== Soluble proteins of bovine lens inner cortex fiber cells (1 to 170 of 511) ==

Fiber cells from the inner cortex of bovine lenses were cut out by laser capture microdissection, with the zone boundaries set using a dye penetration experiment that marks an extracellular diffusion barrier between fibers. This page covers the soluble protein fraction, which in lens fibers consists mostly of crystallins.

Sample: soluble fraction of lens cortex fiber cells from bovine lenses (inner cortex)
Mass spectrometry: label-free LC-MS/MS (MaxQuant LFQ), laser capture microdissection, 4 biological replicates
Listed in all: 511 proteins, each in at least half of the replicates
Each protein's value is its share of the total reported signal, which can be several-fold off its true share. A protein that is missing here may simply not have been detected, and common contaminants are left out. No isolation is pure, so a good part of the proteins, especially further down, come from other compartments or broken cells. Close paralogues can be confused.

Alpha-crystallin A chain (CRYAA): 20%, usual location: cytoplasm and nucleus
Beta-crystallin B2 (CRYBB2): 18%
Alpha-crystallin B chain (CRYAB): 13%, usual location: cytoplasm and nucleus
Beta-crystallin A3 (CRYBA1): 9.4%
Gamma-crystallin S (CRYGS): 5.5%
Beta-crystallin B3 (CRYBB3): 4.5%
Beta-crystallin A4 (CRYBA4): 4.1%
Beta-crystallin B1 (CRYBB1): 3.6%
Beta-crystallin A2 (CRYBA2): 3.5%
Carbonic anhydrase 3 (CA3): 2.1%, usual location: cytoplasm
Fatty acid-binding protein 5 (FABP5): 1.8%, usual location: cytoplasm and nucleus
Zeta-crystallin (CRYZ): 1.2%, usual location: cytoplasm
Phakinin (BFSP2): 1.1%, usual location: cell membrane and cytoplasm
Vimentin (VIM): 1%, usual location: cytoplasm and cytoskeleton
Actin, cytoplasmic 2 (ACTG1): 0.81%, usual location: cytoplasm and cytoskeleton
Filensin (BFSP1): 0.79%, usual location: cell membrane and cytoplasm
Glutathione S-transferase Mu 1 (GSTM1): 0.78%, usual location: cytoplasm
Aldehyde dehydrogenase 1A1 (ALDH1A1): 0.74%, usual location: cytoplasm and cytosol
Alpha-enolase (ENO1): 0.62%, usual location: cytoplasm and cell membrane
Heat shock protein beta-1 (HSPB1): 0.55%, usual location: cytoplasm and nucleus
Glyceraldehyde-3-phosphate dehydrogenase (GAPDH): 0.39%, usual location: cytoplasm and cytosol
Spectrin alpha, non-erythrocytic 1 (SPTAN1): 0.28%
Galectin (GRIFIN): 0.27%
Lengsin, lens protein with glutamine synthetase domain (LGSN): 0.26%
Gamma-synuclein (SNCG): 0.24%, usual location: cytoplasm and perinuclear region
Spectrin beta chain (SPTBN1): 0.24%
Phosphatidylethanolamine-binding protein 1 (PEBP1): 0.23%, usual location: cytoplasm
Triosephosphate isomerase (TPI1): 0.21%, usual location: cytoplasm
Cytosol aminopeptidase (LAP3): 0.18%, usual location: cytoplasm
Gamma-crystallin C (CRYGC): 0.16%
Protein S100-A4 (S100A4): 0.15%, usual location: secreted and nucleus
Phosphoglycerate kinase 1 (PGK1): 0.13%, usual location: cytoplasm and cytosol
Glutathione S-transferase P (GSTP1): 0.13%, usual location: cytoplasm and mitochondrion
Gamma-crystallin D (CRYGD): 0.12%
Ubiquitin carboxyl-terminal hydrolase isozyme L1 (UCHL1): 0.098%, usual location: cytoplasm and endoplasmic reticulum
Brain acid soluble protein 1 (BASP1): 0.097%, usual location: cell membrane and cell projection
Peptidyl-prolyl cis-trans isomerase A (PPIA): 0.093%, usual location: cytoplasm and secreted
Carbonic anhydrase 2 (CA2): 0.084%, usual location: cytoplasm and cell membrane
Peroxiredoxin-6 (PRDX6): 0.076%, usual location: cytoplasm and lysosome
Gamma-crystallin B (CRYGB/CRYGA): 0.075%
Plectin (PLEC): 0.073%
Aldo-keto reductase family 1 member B1 (AKR1B1): 0.073%, usual location: cytoplasm
14-3-3 protein epsilon (YWHAE): 0.069%, usual location: nucleus and cytoplasm
Nucleosome assembly protein 1-like 4 (NAP1L4): 0.068%, usual location: nucleus and cytoplasm
Rab GDP dissociation inhibitor beta (GDI2): 0.063%, usual location: cytoplasm and membrane
Glucose-6-phosphate isomerase (GPI): 0.059%, usual location: cytoplasm and secreted
Parkinson disease protein 7 homolog (PARK7): 0.048%, usual location: cell membrane and cytoplasm
Myotrophin (MTPN): 0.047%, usual location: cytoplasm and nucleus
Coactosin-like protein (COTL1): 0.047%, usual location: cytoplasm and cytoskeleton
Sorcin (SRI): 0.043%
Filamin A (FLNA): 0.043%
Pyruvate kinase (PKM): 0.042%
Fructose-bisphosphate aldolase (ALDOA): 0.041%
Annexin A2 (ANXA2): 0.041%, usual location: secreted and extracellular space
Annexin A3 (ANXA3): 0.04%
Calcium regulated heat stable protein 1, 24kDa (CARHSP1): 0.039%
Annexin A8 (ANXA8): 0.038%
Ezrin (EZR): 0.036%, usual location: apical cell membrane and cell projection
Tubulin beta-4B chain (TUBB4B): 0.036%, usual location: cytoplasm and cytoskeleton
Destrin (DSTN): 0.034%
Macrophage migration inhibitory factor (MIF): 0.034%, usual location: secreted and cytoplasm
Alcohol dehydrogenase class-3 (ADH5): 0.033%, usual location: cytoplasm
Heat shock protein HSP 90-alpha (HSP90AA1): 0.033%, usual location: nucleus and cytoplasm
Elongation factor 2 (EEF2): 0.032%, usual location: cytoplasm and nucleus
Phosphoglycerate mutase 1 (PGAM1): 0.031%
Glutathione transferase (GSTM4): 0.031%
Profilin-1 (PFN1): 0.029%, usual location: cytoplasm and cytoskeleton
Karyopherin subunit beta 1 (KPNB1): 0.028%
Translationally-controlled tumor protein (TPT1): 0.027%, usual location: cytoplasm
Annexin A1 (ANXA1): 0.027%, usual location: nucleus and cytoplasm
GTP-binding nuclear protein Ran (RAN): 0.027%, usual location: nucleus and cytoplasm
Protein-L-isoaspartate(D-aspartate) O-methyltransferase (PCMT1): 0.026%, usual location: cytoplasm and cytosol
Heat shock cognate 71 kDa protein (HSPA8): 0.026%, usual location: cytoplasm and melanosome
Transitional endoplasmic reticulum ATPase (VCP): 0.023%, usual location: cytoplasm and cytosol
Crystallin gamma N (CRYGN): 0.021%
Galectin (LGALS3): 0.021%
14-3-3 protein eta (YWHAH): 0.021%, usual location: cytoplasm
Peptidyl-prolyl cis-trans isomerase FKBP1A (FKBP1A): 0.021%, usual location: cytoplasm and cytosol
Prolyl endopeptidase (PREP): 0.02%, usual location: cytoplasm
Protein NDRG1 (NDRG1): 0.02%, usual location: cytoplasm and cytosol
Glutathione synthetase (GSS): 0.019%
Adenosine 5'-monophosphoramidase HINT1 (HINT1): 0.018%, usual location: cytoplasm and nucleus
Elongation factor 1-alpha 1 (EEF1A1): 0.017%, usual location: cytoplasm and nucleus
Dynein light chain 2, cytoplasmic (DYNLL2/DYNLL1): 0.017%, usual location: cytoplasm and cytoskeleton
Ubiquitin-ribosomal protein eL40 fusion protein (UBA52/RPS27A/UBB/…): 0.017%, usual location: cytoplasm and nucleus
Importin 5 (IPO5): 0.016%
PGM5 protein (PGM5): 0.015%
15 kDa phosphoprotein enriched in astrocytes (PEA15): 0.015%
14-3-3 protein zeta/delta (YWHAZ): 0.015%, usual location: cytoplasm and melanosome
Eukaryotic initiation factor 4A-II (EIF4A2): 0.015%
Ankyrin 2 (ANK2): 0.015%
Peroxiredoxin-2 (PRDX2): 0.015%, usual location: cytoplasm
EMAP like 2 (EML2): 0.015%
14-3-3 protein gamma (YWHAG): 0.014%, usual location: cytoplasm and cytosol
ST13 Hsp70 interacting protein (ST13): 0.014%
Glutamate--cysteine ligase (GCLC): 0.014%
Cofilin-1 (CFL1): 0.014%, usual location: nucleus and cytoplasm
S-formylglutathione hydrolase (ESD): 0.013%, usual location: cytoplasm and cytoplasmic vesicle
NADH dehydrogenase [ubiquinone] 1 alpha subcomplex subunit 13 (NDUFA13): 0.013%, usual location: mitochondrion and nucleus
Nexilin F-actin binding protein (NEXN): 0.013%
Glycerol-3-phosphate dehydrogenase [NAD(+)], cytoplasmic (GPD1): 0.013%, usual location: cytoplasm
Acyl-CoA-binding protein (DBI): 0.013%, usual location: endoplasmic reticulum and Golgi
Peroxiredoxin-1 (PRDX1): 0.013%, usual location: cytoplasm
Neuronal cell adhesion molecule (NRCAM): 0.012%
Rab GDP dissociation inhibitor alpha (GDI1): 0.012%, usual location: cytoplasm and Golgi
N(G),N(G)-dimethylarginine dimethylaminohydrolase 1 (DDAH1): 0.012%
Lens fiber major intrinsic protein (MIP): 0.012%, usual location: cell membrane and cell junction
Tubulin-specific chaperone A (TBCA): 0.011%, usual location: cytoplasm and cytoskeleton
ATP-dependent 6-phosphofructokinase, liver type (PFKL): 0.011%, usual location: cytoplasm
Transketolase (TKT): 0.01%
ATP binding cassette subfamily A member 16 (LOC786628): 0.01%
Adenosylhomocysteinase (AHCY): 0.01%, usual location: cytoplasm and melanosome
2-iminobutanoate/2-iminopropanoate deaminase (RIDA): 0.01%, usual location: cytoplasm and nucleus
Uncharacterized protein (DNAH14): 0.0097%
Stress-induced-phosphoprotein 1 (STIP1): 0.0093%, usual location: cytoplasm and nucleus
Protein-ribulosamine 3-kinase (FN3KRP): 0.0092%
Gelsolin (GSN): 0.0091%, usual location: cytoplasm and cytoskeleton
Protein FAM107B (FAM107B): 0.009%
Clathrin heavy chain 1 (CLTC): 0.0089%, usual location: cytoplasmic vesicle membrane and membrane
Paralemmin 2 (PALM2): 0.0089%
Chloride intracellular channel protein 5 (CLIC5): 0.0088%, usual location: Golgi and cytoplasm
Drebrin-like protein (DBNL): 0.0086%, usual location: cytoplasm and cytoskeleton
Protein 4.1 (EPB41): 0.0086%, usual location: nucleus and cytoplasm
Nuclear transport factor 2 (NUTF2): 0.0085%, usual location: cytoplasm and cytosol
Thioredoxin (TXN): 0.0084%, usual location: nucleus and cytoplasm
Ribonuclease inhibitor (RNH1): 0.0079%
Tubulin beta-2B chain (TUBB2B): 0.0078%, usual location: cytoplasm and cytoskeleton
Aspartate aminotransferase, cytoplasmic (GOT1): 0.0074%, usual location: cytoplasm
Glycogen phosphorylase, liver form (PYGL): 0.0072%, usual location: cytoplasm and cytosol
T-complex protein 1 subunit beta (CCT2): 0.0067%, usual location: cytoplasm
Secernin-1 (SCRN1): 0.0067%, usual location: cytoplasm
Four and a half LIM domains 1 (FHL1): 0.0065%
Filamin C (FLNC): 0.0064%
Aldo-keto reductase family 1 member A1 (AKR1A1): 0.0064%, usual location: cytoplasm and cytosol
Nucleoside diphosphate kinase A 2 (NME1-2): 0.0063%, usual location: cytoplasm and cell membrane
L-lactate dehydrogenase B chain (LDHB): 0.0063%, usual location: cytoplasm and mitochondrion
Tubulin beta-5 chain (TUBB5): 0.0061%, usual location: cytoplasm and cytoskeleton
Calmodulin (CALM): 0.0059%, usual location: cytoplasm and cytoskeleton
Superoxide dismutase [Cu-Zn] (SOD1): 0.0059%, usual location: cytoplasm and nucleus
Malic enzyme (ME1): 0.0058%
Radixin (RDX): 0.0057%, usual location: cell membrane and cytoplasm
Lactoylglutathione lyase (GLO1): 0.0057%
Heat shock protein HSP 90-beta (HSP90AB1): 0.0057%, usual location: cytoplasm and melanosome
LIM and cysteine-rich domains protein 1 (LMCD1): 0.0054%, usual location: cytoplasm and nucleus
Programmed cell death 6 interacting protein (PDCD6IP): 0.0054%
Aminopeptidase (NPEPPS): 0.0051%
Dihydropyrimidinase-related protein 2 (DPYSL2): 0.0051%, usual location: cytoplasm and cytosol
Paralemmin (PALM): 0.0051%
Elongation factor 1-gamma (EEF1G): 0.005%
Pterin-4-alpha-carbinolamine dehydratase (PCBD1): 0.005%, usual location: cytoplasm and nucleus
Proteasome subunit beta type-2 (PSMB2): 0.0049%, usual location: cytoplasm and nucleus
Fructose-bisphosphate aldolase (ALDOC): 0.0047%
Rho GDP-dissociation inhibitor 1 (ARHGDIA): 0.0045%, usual location: cytoplasm
Platelet-activating factor acetylhydrolase IB subunit beta (PAFAH1B1): 0.0045%, usual location: cytoplasm and cytoskeleton
ANK_REP_REGION domain-containing protein (A0A3Q1MJH6): 0.0043%
Xaa-Pro aminopeptidase 1 (XPNPEP1): 0.0042%, usual location: cytoplasm and cytosol
Galactose mutarotase (GALM): 0.0041%, usual location: cytoplasm
ADP-ribosylation factor-like protein 3 (ARL3): 0.004%, usual location: Golgi and cytoplasm
Ketimine reductase mu-crystallin (CRYM): 0.0039%, usual location: cytoplasm
Chloride intracellular channel protein 1 (CLIC1): 0.0039%, usual location: nucleus and cytoplasm
Glutathione S-transferase (GSTM3): 0.0039%
T-complex protein 1 subunit alpha (TCP1): 0.0039%, usual location: cytoplasm and cytosol
Transforming protein RhoA (RHOA/RHOC): 0.0038%, usual location: cell membrane and cytoplasm
Annexin A6 (ANXA6): 0.0038%, usual location: cytoplasm and melanosome
Mitogen-activated protein kinase (MAPK3): 0.0038%
Bisphosphoglycerate mutase (BPGM): 0.0037%
Alpha-soluble NSF attachment protein (NAPA): 0.0035%, usual location: cell membrane
Copper transport protein ATOX1 (ATOX1): 0.0035%
Macrophage-capping protein (CAPG): 0.0035%, usual location: nucleus and cytoplasm
Ubiquitin-conjugating enzyme E2 L3 (UBE2L3): 0.0035%, usual location: nucleus and cytoplasm

Alpha- and beta-crystallins lead the list, and gamma-crystallins S, C, D and B are all detected. Glycolytic and antioxidant enzymes such as enolase, GAPDH, triosephosphate isomerase, glutathione S-transferases and peroxiredoxin-6 are also prominent.